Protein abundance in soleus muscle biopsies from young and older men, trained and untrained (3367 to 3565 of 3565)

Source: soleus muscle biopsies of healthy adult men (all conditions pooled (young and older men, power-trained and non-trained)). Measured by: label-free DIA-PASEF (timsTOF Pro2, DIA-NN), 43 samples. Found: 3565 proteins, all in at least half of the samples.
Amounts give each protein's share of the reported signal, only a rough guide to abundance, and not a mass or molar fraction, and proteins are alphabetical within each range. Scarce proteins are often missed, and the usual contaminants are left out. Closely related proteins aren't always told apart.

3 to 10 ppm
  AACS – Acetoacetyl-CoA synthetase
  ACAP2 – Arf-GAP with coiled-coil, ANK repeat and PH domain-containing protein 2
  ACP2 – Lysosomal acid phosphatase
  ADCK5 – Uncharacterized aarF domain-containing protein kinase 5
  AGFG2 – Arf-GAP domain and FG repeat-containing protein 2
  AKAP13 – A-kinase anchor protein 13
  ALDH1L2 – Mitochondrial 10-formyltetrahydrofolate dehydrogenase
  ANPEP – Aminopeptidase N
  APOL3 – Apolipoprotein L3
  ARL6IP4 – ADP-ribosylation factor-like protein 6-interacting protein 4
  ARMCX2 – Armadillo repeat-containing X-linked protein 2
  BASP1 – Brain acid soluble protein 1
  BIN3 – Bridging integrator 3
  C6 – Complement component C6
  CARHSP1 – Calcium-regulated heat-stable protein 1
  CBX1 – Chromobox protein homolog 1
  CDKN1B – Cyclin-dependent kinase inhibitor 1B
  CDKN2AIP – CDKN2A-interacting protein
  CHD4 – Chromodomain-helicase-DNA-binding protein 4
  COG2 – Conserved oligomeric Golgi complex subunit 2
  COG4 – Conserved oligomeric Golgi complex subunit 4
  CPEB3 – Cytoplasmic polyadenylation element-binding protein 3
  CPN2 – Carboxypeptidase N subunit 2
  CRLF3 – Cytokine receptor-like factor 3
  CTNNAL1 – Alpha-catulin
  CWC27 – Spliceosome-associated protein CWC27 homolog
  DAB2 – Disabled homolog 2
  DCAF1 – DDB1- and CUL4-associated factor 1
  DCAKD – Dephospho-CoA kinase domain-containing protein
  DCLK1 – Serine/threonine-protein kinase DCLK1
  DDX42 – ATP-dependent RNA helicase DDX42
  DHX16 – Pre-mRNA-splicing factor ATP-dependent RNA helicase DHX16
  DHX29 – ATP-dependent RNA helicase DHX29
  DIS3 – Exosome complex exonuclease RRP44
  DIS3L2 – DIS3-like exonuclease 2
  DLGAP4 – Disks large-associated protein 4
  DNAJC13 – DnaJ homolog subfamily C member 13
  DNASE1L1 – Deoxyribonuclease-1-like 1
  DUSP22 – Dual specificity protein phosphatase 22
  EML4 – Echinoderm microtubule-associated protein-like 4
  ERAL1 – GTPase Era, mitochondrial
  EXOG – Nuclease EXOG, mitochondrial
  EXOSC2 – Exosome complex component RRP4
  FAM234A – Protein FAM234A
  FAP – Prolyl endopeptidase FAP
  FHIP2A – FHF complex subunit HOOK interacting protein 2A
  FKBP15 – FK506-binding protein 15
  FOCAD – Focadhesin
  GANC – Neutral alpha-glucosidase C
  GHDC – GH3 domain-containing protein
  GIMAP8 – GTPase IMAP family member 8
  GMDS – GDP-mannose 4,6 dehydratase
  GPAM – Glycerol-3-phosphate acyltransferase 1, mitochondrial
  GPX7 – Glutathione peroxidase 7
  GRK2 – Beta-adrenergic receptor kinase 1
  GTF2F1 – General transcription factor IIF subunit 1
  GUCY1A1 – Guanylate cyclase soluble subunit alpha-1
  HAAO – 3-hydroxyanthranilate 3,4-dioxygenase
  HACL1 – 2-hydroxyacyl-CoA lyase 1
  HDGFL3 – Hepatoma-derived growth factor-related protein 3
  HMGN5 – High mobility group nucleosome-binding domain-containing protein 5
  HPR – Haptoglobin-related protein
  HSD17B11 – Estradiol 17-beta-dehydrogenase 11
  HSPA4L – Heat shock 70 kDa protein 4L
  IFIT3 – Interferon-induced protein with tetratricopeptide repeats 3
  IKBKB – Inhibitor of nuclear factor kappa-B kinase subunit beta
  IL36G – Interleukin-36 gamma
  INPP5A – Inositol polyphosphate-5-phosphatase A
  IQGAP2 – Ras GTPase-activating-like protein IQGAP2
  IRS1 – Insulin receptor substrate 1
  ITGB2 – Integrin beta-2
  ITGB5 – Integrin beta-5
  JAK1 – Tyrosine-protein kinase JAK1
  JMJD7 – Bifunctional peptidase and (3S)-lysyl hydroxylase JMJD7
  KBTBD12 – Kelch repeat and BTB domain-containing protein 12
  KLC2 – Kinesin light chain 2
  KRAS – GTPase KRas
  LARP7 – La-related protein 7
  LETMD1 – LETM1 domain-containing protein 1
  LYVE1 – Lymphatic vessel endothelial hyaluronic acid receptor 1
  MAP1A – Microtubule-associated protein 1A
  MBOAT7 – Membrane-bound acylglycerophosphatidylinositol O-acyltransferase MBOAT7
  MIGA2 – Mitoguardin 2
  MLST8 – Target of rapamycin complex subunit LST8
  MMS19 – MMS19 nucleotide excision repair protein homolog
  MNDA – Myeloid cell nuclear differentiation antigen
  MOCS1 – Molybdenum cofactor biosynthesis protein 1
  MRPL2 – Large ribosomal subunit protein uL2m
  MRPL35 – Large ribosomal subunit protein bL35m
  MRPS12 – Small ribosomal subunit protein uS12m
  MTMR1 – Phosphatidylinositol-3-phosphate phosphatase MTMR1
  MTRF1 – Peptide chain release factor 1, mitochondrial
  MYO1D – Unconventional myosin-Id
  NAA35 – N-alpha-acetyltransferase 35, NatC auxiliary subunit
  NDUFC1 – NADH dehydrogenase [ubiquinone] 1 subunit C1, mitochondrial
  NEU1 – Sialidase-1
  NOP16 – Nucleolar protein 16
  NOSIP – Nitric oxide synthase-interacting protein
  NRIP2 – Nuclear receptor-interacting protein 2
  NSMAF – Protein FAN
  NUCB2 – Nucleobindin-2
  NUDT1 – Oxidized purine nucleoside triphosphate hydrolase
  NUDT15 – Nucleotide triphosphate diphosphatase NUDT15
  NUFIP2 – FMR1-interacting protein NUFIP2
  NUP160 – Nuclear pore complex protein Nup160
  NXF1 – Nuclear RNA export factor 1
  PABPC1 – Polyadenylate-binding protein 1
  PACS2 – Phosphofurin acidic cluster sorting protein 2
  PALM – Paralemmin-1
  PCID2 – PCI domain-containing protein 2
  PHGDH – D-3-phosphoglycerate dehydrogenase
  PI4KA – Phosphatidylinositol 4-kinase alpha
  PIP4K2A – Phosphatidylinositol 5-phosphate 4-kinase type-2 alpha
  PKLR – Pyruvate kinase PKLR
  PLCG1 – 1-phosphatidylinositol 4,5-bisphosphate phosphodiesterase gamma-1
  PLEKHM2 – Pleckstrin homology domain-containing family M member 2
  PNPLA4 – Patatin-like phospholipase domain-containing protein 4
  PNPLA6 – Patatin-like phospholipase domain-containing protein 6
  PNPLA8 – Calcium-independent phospholipase A2-gamma
  PODN – Podocan
  POFUT2 – GDP-fucose protein O-fucosyltransferase 2
  POLB – DNA polymerase beta
  POLG – DNA polymerase subunit gamma-1
  POLR1C – DNA-directed RNA polymerases I and III subunit RPAC1
  POP7 – Ribonuclease P protein subunit p20
  PPFIBP1 – Liprin-beta-1
  PPP1R21 – Protein phosphatase 1 regulatory subunit 21
  PRKAB1 – 5'-AMP-activated protein kinase subunit beta-1
  PRXL2B – Prostamide/prostaglandin F synthase
  PSMB9 – Proteasome subunit beta type-9
  PTCD1 – Pentatricopeptide repeat-containing protein 1, mitochondrial
  PTGIS – Prostacyclin synthase
  PTPN3 – Tyrosine-protein phosphatase non-receptor type 3
  PXDN – Peroxidasin homolog
  PYROXD1 – Pyridine nucleotide-disulfide oxidoreductase domain-containing protein 1
  QPCT – Glutaminyl-peptide cyclotransferase
  QRICH1 – Transcriptional regulator QRICH1
  RANBP3 – Ran-binding protein 3
  RBM15 – RNA-binding protein 15
  RBMXL1 – RNA binding motif protein, X-linked-like-1
  RIGI – Antiviral innate immune response receptor RIG-I
  RNF214 – RING finger protein 214
  RPA3 – Replication protein A 14 kDa subunit
  RPAP3 – RNA polymerase II-associated protein 3
  RYR3 – Ryanodine receptor 3
  SCYL1 – N-terminal kinase-like protein
  SDSL – Serine dehydratase-like
  SEC62 – Translocation protein SEC62
  SELENOF – Selenoprotein F
  SEMG1 – Semenogelin-1
  SEPHS2 – Selenide, water dikinase 2
  SGCE – Epsilon-sarcoglycan
  SHC1 – SHC-transforming protein 1
  SLC16A7 – Monocarboxylate transporter 2
  SLC3A2 – Amino acid transporter heavy chain SLC3A2
  SNX21 – Sorting nexin-21
  STX5 – Syntaxin-5
  SYAP1 – Synapse-associated protein 1
  TAOK1 – Serine/threonine-protein kinase TAO1
  TBC1D1 – TBC1 domain family member 1
  TBK1 – Serine/threonine-protein kinase TBK1
  TBX15 – T-box transcription factor TBX15
  TFB1M – Dimethyladenosine transferase 1, mitochondrial
  TGOLN2 – Trans-Golgi network integral membrane protein 2
  TMBIM6 – Bax inhibitor 1
  TOMM40L – Mitochondrial import receptor subunit TOM40B
  TRIM21 – E3 ubiquitin-protein ligase TRIM21
  TSC1 – Hamartin
  TTC1 – Tetratricopeptide repeat protein 1
  TTC27 – Tetratricopeptide repeat protein 27
  UBR1 – E3 ubiquitin-protein ligase UBR1
  UGDH – UDP-glucose 6-dehydrogenase
  UMPS – Uridine 5'-monophosphate synthase
  USP28 – Ubiquitin carboxyl-terminal hydrolase 28
  VAC14 – Protein VAC14 homolog
  VPS39 – Vam6/Vps39-like protein
  VPS50 – Syndetin
  VPS51 – Vacuolar protein sorting-associated protein 51 homolog
  VPS52 – Vacuolar protein sorting-associated protein 52 homolog
  WDR12 – Ribosome biogenesis protein WDR12
  WDR91 – WD repeat-containing protein 91
  WWP1 – NEDD4-like E3 ubiquitin-protein ligase WWP1
  YTHDF2 – YTH domain-containing family protein 2
  ZBTB20 – Zinc finger and BTB domain-containing protein 20

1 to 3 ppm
  ALAS1 – 5-aminolevulinate synthase, non-specific, mitochondrial
  BORCS6 – BLOC-1-related complex subunit 6
  CHRAC1 – Chromatin accessibility complex protein 1
  DDX24 – ATP-dependent RNA helicase DDX24
  DIP2B – Disco-interacting protein 2 homolog B
  MCM6 – DNA replication licensing factor MCM6
  PDE4DIP – Myomegalin
  PDS5A – Sister chromatid cohesion protein PDS5 homolog A
  PPP1R3B – Protein phosphatase 1 regulatory subunit 3B
  RBM26 – RNA-binding protein 26
  SEPTIN6 – Septin-6
  SNX4 – Sorting nexin-4
  SYNE3 – Nesprin-3
  TMEM201 – Transmembrane protein 201
  ZC3HAV1 – Zinc finger CCCH-type antiviral protein 1